PKM Pyruvate kinase in Macaca fascicularis [I7GH00]

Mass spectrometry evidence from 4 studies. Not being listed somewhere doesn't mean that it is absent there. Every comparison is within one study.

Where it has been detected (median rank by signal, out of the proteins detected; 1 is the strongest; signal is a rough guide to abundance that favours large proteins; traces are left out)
- sperm: #28 of 1500 (1 study)
- cerebrospinal fluid: #220 of 640 (1 study)
- liver: #660 of 4300 (1 study)

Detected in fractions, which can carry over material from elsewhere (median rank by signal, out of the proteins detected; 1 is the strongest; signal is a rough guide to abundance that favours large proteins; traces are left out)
- cerebral cortex, synaptosomes: #150 of 7900 (1 study)